Proteins in crosslinked nuclear lysate of mouse lung at ZT4 [1-217 of 7388]

Mouse lungs were collected four hours after lights-on (Zeitgeber time 4) and crosslinked with formaldehyde. Nuclei were then isolated, lysed in SDS and sonicated to shear chromatin. This lysate was the starting material for chromatin immunoprecipitation of the circadian transcription factors CLOCK and BMAL1, and it was also measured directly as the input proteome.

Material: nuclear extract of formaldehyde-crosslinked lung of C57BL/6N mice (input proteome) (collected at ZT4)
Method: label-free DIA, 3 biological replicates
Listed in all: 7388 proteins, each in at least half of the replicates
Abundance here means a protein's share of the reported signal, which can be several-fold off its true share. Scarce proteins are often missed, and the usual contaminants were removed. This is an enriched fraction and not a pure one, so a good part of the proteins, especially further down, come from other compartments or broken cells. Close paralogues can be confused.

rank	gene	protein name	abundance (%)	seen in	known location
1	Hbb-bs	Beta-globin	4.6	3/3	
2	Hba	Hemoglobin subunit alpha	3.7	3/3	
3	Actg2	Actin, gamma-enteric smooth muscle	2.6	3/3	cytoplasm and cytoskeleton
4	Hist1h2af	Histone H2A type 1-F	2	3/3	nucleus and chromosome
5	Actb	Actin, cytoplasmic 1	1.6	3/3	cytoplasm and cytoskeleton
6	H2bc18	Histone H2B type 2-B	1.3	3/3	nucleus and chromosome
7	Cbr2	Carbonyl reductase [NADPH] 2	1.3	3/3	mitochondrion
8	Myl6	Myosin light polypeptide 6	1.1	3/3	
9	Cavin1	Caveolae-associated protein 1	0.91	3/3	membrane and caveola
10	Ahnak	AHNAK nucleoprotein (desmoyokin)	0.86	3/3	
11	Alb	Albumin	0.77	3/3	secreted
12	Msn	Moesin	0.71	3/3	cell membrane and cytoplasm
13	Ager	Advanced glycosylation end product-specific receptor	0.64	3/3	cell membrane and cell projection
14	Tpm1	Tropomyosin alpha-1 chain	0.63	3/3	cytoplasm and cytoskeleton
15	H4c1	Histone H4	0.61	3/3	nucleus and chromosome
16	Tpm3	Tropomyosin alpha-3 chain	0.59	3/3	cytoplasm and cytoskeleton
17	Vim	Vimentin	0.57	3/3	cytoplasm and cytoskeleton
18	Gapdh	Glyceraldehyde-3-phosphate dehydrogenase	0.54	3/3	cytoplasm and cytosol
19	Tubb4b	Tubulin beta-4B chain	0.54	3/3	cytoplasm and cytoskeleton
20	S100a9	Protein S100-A9	0.53	3/3	secreted and cytoplasm
21	Tuba1c	Tubulin alpha-1C chain	0.52	3/3	cytoplasm and cytoskeleton
22	Cav1	Caveolin-1	0.51	3/3	Golgi and cell membrane
23	Cavin2	Caveolae-associated protein 2	0.51	3/3	cytoplasm and cytosol
24	Eef1a1	Elongation factor 1-alpha 1	0.43	3/3	cytoplasm and nucleus
25	Hspa8	Heat shock cognate 71 kDa protein	0.42	3/3	cytoplasm and melanosome
26	Inmt	Indolethylamine N-methyltransferase	0.4	3/3	cytoplasm
27	H2az1/H2az2	Histone H2A.Z	0.4	3/3	nucleus and chromosome
28	Ehd2	EH domain-containing protein 2	0.37	3/3	cell membrane and membrane
29	Myl4	Myosin light chain 4	0.37	3/3	
30	Hnrnpa3	Heterogeneous nuclear ribonucleoprotein A3	0.37	3/3	nucleus
31	Rps27a	Ubiquitin-ribosomal protein eS31 fusion protein	0.35	3/3	cytoplasm and nucleus
32	H1-3	Histone H1.3	0.34	3/3	nucleus and chromosome
33	Aldh1a1	Aldehyde dehydrogenase 1A1	0.34	3/3	cytoplasm and cytosol
34	Scgb1a1	Uteroglobin	0.33	3/3	secreted
35	Aldh2	Aldehyde dehydrogenase, mitochondrial	0.33	3/3	mitochondrion
36	Septin2	Septin-2	0.32	3/3	cytoplasm and cytoskeleton
37	Myl3	Myosin light chain 3	0.32	3/3	
38	Hmgb1	High mobility group protein B1	0.31	3/3	nucleus and cytoplasm
39	Hsp90ab1	Heat shock protein HSP 90-beta	0.31	3/3	cytoplasm and melanosome
40	Calm3	Calmodulin-3	0.28	3/3	cytoplasm and cytoskeleton
41	Nherf2	Na(+)/H(+) exchange regulatory cofactor NHE-RF2	0.28	3/3	endomembrane system and nucleus
42	Myh9	Myosin-9	0.28	3/3	cytoplasm and cytoskeleton
43	Pf4	Platelet factor 4	0.28	3/3	secreted
44	Dpysl2	Dihydropyrimidinase-related protein 2	0.27	3/3	cytoplasm and cytosol
45	Vcl	Vinculin	0.26	3/3	cell membrane and cell junction
46	Flna	Filamin-A	0.26	3/3	cytoplasm and cell cortex
47	H3c1	Histone H3.1	0.26	3/3	nucleus and chromosome
48	Sptan1	Spectrin alpha chain, non-erythrocytic 1	0.25	3/3	cytoplasm and cytoskeleton
49	Atp5f1b	ATP synthase F(1) complex catalytic subunit beta, mitochondrial	0.25	3/3	mitochondrion
50	S100a8	Protein S100-A8	0.25	3/3	secreted and cytoplasm
51	Bhmt	Betaine--homocysteine S-methyltransferase 1	0.24	3/3	cytoplasm and cytosol
52	Ckm	Creatine kinase M-type	0.23	3/3	cytoplasm
53	Aldoa	Fructose-bisphosphate aldolase A	0.23	3/3	cytoplasm and myofibril
54	Idh2	Isocitrate dehydrogenase [NADP], mitochondrial	0.22	3/3	mitochondrion
55	Hnrnpa2b1	Heterogeneous nuclear ribonucleoproteins A2/B1	0.22	3/3	nucleus and nucleoplasm
56	H1-2	Histone H1.2	0.22	3/3	nucleus and chromosome
57	Fgg	Fibrinogen gamma chain	0.21	3/3	secreted
58	Itgb1	Integrin beta-1	0.21	3/3	cell membrane and cell projection
59	Sec14l3	SEC14-like 3 (S. cerevisiae)	0.21	3/3	
60	Gstm1	Glutathione S-transferase Mu 1	0.21	3/3	cytoplasm
61	Nme1	Nucleoside diphosphate kinase A	0.21	3/3	cytoplasm and nucleus
62	Eif5a	Eukaryotic translation initiation factor 5A-1	0.21	3/3	cytoplasm and nucleus
63	Myl9	Myosin regulatory light polypeptide 9	0.21	3/3	cytoplasm and cytoskeleton
64	Sptbn1	Spectrin beta chain, non-erythrocytic 1	0.2	3/3	cytoplasm and cytoskeleton
65	Hnrnpk	Heterogeneous nuclear ribonucleoprotein K	0.2	3/3	cytoplasm and nucleus
66	Ehd1	EH domain-containing protein 1	0.2	3/3	recycling endosome membrane and early endosome membrane
67	Clic5	Chloride intracellular channel protein 5	0.2	3/3	Golgi and cytoplasm
68	Tpm4	Tropomyosin alpha-4 chain	0.2	3/3	cytoplasm and cytoskeleton
69	Anxa2	Annexin A2	0.2	3/3	secreted and extracellular space
70	Myl11	Myosin regulatory light chain 11	0.2	3/3	
71	Hba-a1	Isoform of P01942, Alpha globin 1	0.18	3/3	
72	Fga	Fibrinogen alpha chain	0.18	3/3	secreted
73	Gsn	Gelsolin	0.18	3/3	cytoplasm and cytoskeleton
74	Myh14	Myosin-14	0.18	3/3	
75	Cdc42	Cell division control protein 42 homolog	0.18	3/3	cell membrane and midbody
76	Camk2d	Calcium/calmodulin-dependent protein kinase type II subunit delta	0.17	3/3	cell membrane and sarcolemma
77	Csrp1	Cysteine and glycine-rich protein 1	0.17	3/3	nucleus
78	Ppia	Peptidyl-prolyl cis-trans isomerase A	0.17	3/3	cytoplasm and secreted
79	Pdia3	Protein disulfide-isomerase A3	0.17	3/3	endoplasmic reticulum and melanosome
80	Actn1	Alpha-actinin-1	0.16	3/3	cytoplasm and cytoskeleton
81	Anxa5	Annexin A5	0.16	3/3	
82	Hsp90aa1	Heat shock protein HSP 90-alpha	0.16	3/3	nucleus and cytoplasm
83	Rac1	Ras-related C3 botulinum toxin substrate 1	0.16	3/3	cell membrane and melanosome
84	Crip2	Cysteine-rich protein 2	0.16	3/3	
85	Sftpa1	Pulmonary surfactant-associated protein A	0.15	3/3	secreted and extracellular space
86	Tln1	Talin-1	0.15	3/3	cell projection and ruffle membrane
87	Col6a1	Collagen alpha-1(VI) chain	0.15	3/3	secreted and extracellular space
88	Ywhaz	14-3-3 protein zeta/delta	0.15	3/3	cytoplasm and melanosome
89	Crip1	Cysteine-rich protein 1	0.15	3/3	
90	Gstp1	Glutathione S-transferase P 1	0.15	3/3	cytoplasm and mitochondrion
91	Col4a3	Collagen alpha-3(IV) chain	0.15	3/3	secreted and extracellular space
92	Prelp	Prolargin	0.14	3/3	secreted and extracellular space
93	Fhl1	Four and a half LIM domains protein 1	0.14	3/3	cytoplasm and nucleus
94	Serpinh1	Serpin H1	0.14	3/3	endoplasmic reticulum
95	Tnnc2	Troponin C, skeletal muscle	0.14	3/3	
96	Tgm2	Protein-glutamine gamma-glutamyltransferase 2	0.14	3/3	cytoplasm and cytosol
97	Apoa1	Apolipoprotein A-I	0.14	3/3	secreted
98	Pgk1	Phosphoglycerate kinase 1	0.14	3/3	cytoplasm and cytosol
99	Krt19	Keratin, type I cytoskeletal 19	0.14	3/3	
100	Ilk	Scaffold protein ILK	0.14	3/3	cell junction and focal adhesion
101	Hnrnph1	Heterogeneous nuclear ribonucleoprotein H	0.13	3/3	nucleus and nucleoplasm
102	Tns1	Tensin-1	0.13	3/3	cell surface and cell junction
103	Des	Desmin	0.13	3/3	cytoplasm and myofibril
104	Ehd4	EH domain-containing protein 4	0.13	3/3	early endosome membrane and recycling endosome membrane
105	Ppp2r1a	Serine/threonine-protein phosphatase 2A 65 kDa regulatory subunit A alpha isoform	0.13	3/3	cytoplasm and nucleus
106	Myh6	Myosin-6	0.13	3/3	cytoplasm and myofibril
107	S100a10	Protein S100-A10	0.13	3/3	
108	Mdh2	Malate dehydrogenase, mitochondrial	0.13	3/3	mitochondrion
109	Ahsg	Alpha-2-HS-glycoprotein	0.13	3/3	secreted
110	Myo1c	Unconventional myosin-Ic	0.13	3/3	cytoplasm and nucleus
111	Krt7	Keratin, type II cytoskeletal 7	0.12	3/3	
112	Rps20	Small ribosomal subunit protein uS10	0.12	3/3	cytoplasm
113	Hnrnpl	Heterogeneous nuclear ribonucleoprotein L	0.12	3/3	nucleus and nucleoplasm
114	Myl12b	Myosin regulatory light chain 12B	0.12	3/3	
115	Lgals1	Galectin-1	0.12	3/3	secreted and extracellular space
116	Pkm	Pyruvate kinase PKM	0.12	3/3	cytoplasm and nucleus
117	Lmna	Prelamin-A/C	0.12	3/3	nucleus and nucleoplasm
118	Cs	Citrate synthase, mitochondrial	0.12	3/3	mitochondrion
119	Myl12a	Isoform of Q3THE2, Myosin, light chain 12A, regulatory, non-sarcomeric	0.12	3/3	
120	Cfl1	Cofilin-1	0.12	3/3	nucleus and cytoplasm
121	Hmgb2	High mobility group protein B2	0.12	3/3	nucleus and chromosome
122	Fasn	Fatty acid synthase	0.12	3/3	cytoplasm and melanosome
123	Rhoa	Transforming protein RhoA	0.12	3/3	cell membrane and cytoplasm
124	Cap1	Adenylyl cyclase-associated protein 1	0.11	3/3	cell membrane
125	Pakap	PALM2-AKAP2 fusion protein	0.11	3/3	apical cell membrane
126	Dstn	Destrin	0.11	3/3	
127	Ctnna1	Catenin alpha-1	0.11	3/3	cytoplasm and cytoskeleton
128	Dpep1	Dipeptidase 1	0.11	3/3	apical cell membrane and cell projection
129	Adh1	Alcohol dehydrogenase 1	0.11	3/3	cytoplasm
130	Rps12	Small ribosomal subunit protein eS12	0.11	3/3	nucleus and nucleolus
131	P4hb	Protein disulfide-isomerase	0.11	3/3	endoplasmic reticulum and melanosome
132	Ywhae	14-3-3 protein epsilon	0.11	3/3	nucleus and cytoplasm
133	Actn4	Alpha-actinin-4	0.11	3/3	nucleus and cytoplasm
134	Hnrnpd	Heterogeneous nuclear ribonucleoprotein D0	0.11	3/3	nucleus and cytoplasm
135	Fgb	Fibrinogen beta chain	0.11	3/3	secreted
136	Tubb5	Tubulin beta-5 chain	0.11	3/3	cytoplasm and cytoskeleton
137	Anp32a	Acidic leucine-rich nuclear phosphoprotein 32 family member A	0.11	3/3	nucleus and cytoplasm
138	Prdx6	Peroxiredoxin-6	0.1	3/3	cytoplasm and lysosome
139	Cav2	Caveolin-2	0.1	3/3	nucleus and cytoplasm
140	Prdx1	Peroxiredoxin-1	0.1	3/3	cytoplasm
141	Acaa2	3-ketoacyl-CoA thiolase, mitochondrial	0.1	3/3	mitochondrion
142	Anxa6	Annexin A6	0.1	3/3	cytoplasm and melanosome
143	Por	NADPH--cytochrome P450 reductase	0.1	3/3	endoplasmic reticulum
144	Parva	Alpha-parvin	0.1	3/3	cell junction and focal adhesion
145	Pls3	Plastin-3	0.1	3/3	cytoplasm
146	Hspg2	Basement membrane-specific heparan sulfate proteoglycan core protein	0.1	3/3	secreted and extracellular space
147	Myl1	Myosin light chain 1/3, skeletal muscle isoform	0.1	3/3	
148	Sec14l2	SEC14-like protein 2	0.1	3/3	cytoplasm and nucleus
149	Cltc	Clathrin heavy chain 1	0.099	3/3	cytoplasmic vesicle membrane and membrane
150	Hspb1	Heat shock protein beta-1	0.097	3/3	cytoplasm and nucleus
151	Atp5f1a	ATP synthase F(1) complex subunit alpha, mitochondrial	0.097	3/3	mitochondrion and cell membrane
152	Col4a1	Collagen alpha-1(IV) chain	0.095	3/3	secreted and extracellular space
153	Hspa5	Endoplasmic reticulum chaperone BiP	0.095	3/3	endoplasmic reticulum and melanosome
154	Gsta3	Glutathione S-transferase A3	0.094	3/3	cytoplasm
155	Sftpb	Pulmonary surfactant-associated protein B	0.094	3/3	secreted and extracellular space
156	Bgn	Biglycan	0.094	3/3	secreted and extracellular space
157	H2ac21	Histone H2A type 2-B	0.093	3/3	nucleus and chromosome
158	Eno1	Alpha-enolase	0.093	3/3	cytoplasm and cell membrane
159	Anxa1	Annexin A1	0.093	3/3	nucleus and cytoplasm
160	Srsf3	Serine/arginine-rich splicing factor 3	0.091	3/3	nucleus and cytoplasm
161	H1-5	Histone H1.5	0.091	3/3	nucleus and chromosome
162	Cryab	Alpha-crystallin B chain	0.09	3/3	cytoplasm and cytosol
163	Nme2	Nucleoside diphosphate kinase B	0.09	3/3	cytoplasm and cell projection
164	Pebp1	Phosphatidylethanolamine-binding protein 1	0.09	3/3	cytoplasm
165	Aco2	Aconitate hydratase, mitochondrial	0.088	3/3	mitochondrion
166	Zyx	Zyxin	0.088	3/3	cytoplasm and cytoskeleton
167	Dynll1	Dynein light chain 1, cytoplasmic	0.087	3/3	cytoplasm and cytoskeleton
168	Tagln	Transgelin	0.087	3/3	cytoplasm
169	Tmt1b	Thiol S-methyltransferase TMT1B	0.086	2/3	endoplasmic reticulum and lipid droplet
170	Bcam	Basal cell adhesion molecule	0.085	3/3	cell membrane
171	Col4a2	Collagen alpha-2(IV) chain	0.085	3/3	secreted and extracellular space
172	Capza2	F-actin-capping protein subunit alpha-2	0.085	3/3	
173	Clic3	Chloride intracellular channel protein 3	0.084	3/3	nucleus and membrane
174	Tnni2	Troponin I, fast skeletal muscle	0.083	3/3	
175	Tpm2	Tropomyosin beta chain	0.083	3/3	cytoplasm and cytoskeleton
176	Clic4	Chloride intracellular channel protein 4	0.083	3/3	cytoplasm and cytoskeleton
177	Lgals3	Galectin-3	0.082	3/3	cytoplasm and nucleus
178	Agrn	Agrin	0.082	3/3	synapse and cell membrane
179	Gnai2	Guanine nucleotide-binding protein G(i) subunit alpha-2	0.081	3/3	cytoplasm and cytoskeleton
180	Hnrnpab	Heterogeneous nuclear ribonucleoprotein A/B	0.08	3/3	nucleus and cytoplasm
181	Nid1	Nidogen-1	0.08	3/3	secreted and extracellular space
182	Alyref	THO complex subunit 4	0.08	3/3	nucleus and cytoplasm
183	Acadl	Long-chain specific acyl-CoA dehydrogenase, mitochondrial	0.08	3/3	mitochondrion
184	Cat	Catalase	0.078	3/3	peroxisome
185	Podxl	Podocalyxin	0.078	3/3	apical cell membrane and cell projection
186	Myo1b	Unconventional myosin-Ib	0.078	3/3	
187	Krt8	Keratin, type II cytoskeletal 8	0.077	3/3	cytoplasm and nucleus
188	Dcn	Decorin	0.077	3/3	secreted and extracellular space
189	Plec	Plectin	0.077	3/3	cytoplasm and cytoskeleton
190	Txn	Thioredoxin	0.077	3/3	nucleus and cytoplasm
191	Hsp90b1	Endoplasmin	0.077	3/3	endoplasmic reticulum and sarcoplasmic reticulum lumen
192	Mb	Myoglobin	0.077	3/3	cytoplasm and sarcoplasm
193	Ube2n	Ubiquitin-conjugating enzyme E2 N	0.077	3/3	nucleus and cytoplasm
194	Idh3a	Isocitrate dehydrogenase [NAD] subunit alpha, mitochondrial	0.076	3/3	mitochondrion
195	Col6a3	Collagen, type VI, alpha 3	0.076	3/3	
196	Postn	Periostin	0.075	3/3	Golgi and secreted
197	Slc25a5	ADP/ATP translocase 2	0.075	3/3	mitochondrion and membrane
198	Sod3	Extracellular superoxide dismutase [Cu-Zn]	0.075	3/3	secreted and extracellular space
199	S100a11	Protein S100-A11	0.074	3/3	cytoplasm and nucleus
200	Krt18	Keratin, type I cytoskeletal 18	0.074	3/3	nucleus and cytoplasm
201	Rpl12	Large ribosomal subunit protein uL11	0.074	3/3	cytoplasm
202	Tnnt3	Troponin T, fast skeletal muscle	0.074	3/3	
203	Ran	GTP-binding nuclear protein Ran	0.074	3/3	nucleus and cytoplasm
204	Hnrnpa1	Heterogeneous nuclear ribonucleoprotein A1	0.073	3/3	nucleus and cytoplasm
205	S100a6	Protein S100-A6	0.073	3/3	nucleus and cytoplasm
206	Ogdh	2-oxoglutarate dehydrogenase complex component E1	0.072	3/3	mitochondrion and nucleus
207	Snip1	Smad nuclear-interacting protein 1	0.072	3/3	nucleus
208	Myh10	Myosin-10	0.071	3/3	cell projection and lamellipodium
209	Lamc1	Laminin subunit gamma-1	0.071	3/3	secreted and extracellular space
210	Thbd	Thrombomodulin	0.071	3/3	membrane
211	Fabp4	Fatty acid-binding protein, adipocyte	0.07	3/3	cytoplasm and nucleus
212	Macroh2a1	Core histone macro-H2A.1	0.07	3/3	nucleus and chromosome
213	Akr1b1	Aldo-keto reductase family 1 member B1	0.07	3/3	cytoplasm
214	Rplp2	Large ribosomal subunit protein P2	0.07	3/3	
215	Aqp1	Aquaporin-1	0.069	3/3	cell membrane
216	Col6a2	Collagen alpha-2(VI) chain	0.069	3/3	secreted and extracellular space
217	Gprc5a	Retinoic acid-induced protein 3	0.068	3/3	cell membrane

Haemoglobin chains lead the list because lung holds a lot of blood. Alongside histones and HMGB1, the lysate keeps many cytoplasmic and membrane proteins, so it is a crude nuclear preparation rather than pure nuclei. Lung cell types show up clearly: the caveolae proteins caveolin-1, cavin-1 and cavin-2 of alveolar endothelium and type I cells, RAGE (Ager) of type I cells, and uteroglobin (Scgb1a1) of club cells.